Palatinitol

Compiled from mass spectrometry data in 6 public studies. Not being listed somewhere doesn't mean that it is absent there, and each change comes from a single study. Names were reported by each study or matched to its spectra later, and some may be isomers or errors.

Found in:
  whole body (Drosophila melanogaster)  1 study
  head (Drosophila melanogaster)  1 study
  feces (Felis catus)  1 study
  juvenile (Metacarcinus magister)  1 study
  bone marrow-derived macrophages (Mus musculus)  1 study
  liver (Mus musculus)  1 study
  blood serum (Mus musculus)  1 study
  fruit (Phoenix dactylifera)  1 study

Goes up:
  clindamycin with placebo (days 26-28) vs baseline, in feces of healthy adult domestic shorthair cats: 14-fold (n=8)
  clindamycin with synbiotic (days 26-28) vs baseline, in feces of healthy adult domestic shorthair cats: 3.6-fold (n=8)
  clindamycin with placebo (end of 21-day treatment) vs baseline, in feces of healthy adult domestic shorthair research cats: 12-fold (n=4)